== alanine--glyoxylate aminotransferase 2-like 2-like (Agxt2l2), Rattus norvegicus [ENSRNOP00000055878] ==

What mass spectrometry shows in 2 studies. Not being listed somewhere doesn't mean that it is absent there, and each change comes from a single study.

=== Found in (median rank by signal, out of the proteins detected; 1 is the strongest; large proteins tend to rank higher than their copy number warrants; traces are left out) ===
right ventricle: rank 2500 of 5300 (1 study)
left ventricle: rank 2500 of 5400 (1 study)
left atrium: rank 2800 of 5600 (1 study)
right atrium: rank 2800 of 5700 (1 study)
neurointermediate lobe of pituitary: rank 4300 of 7800 (1 study)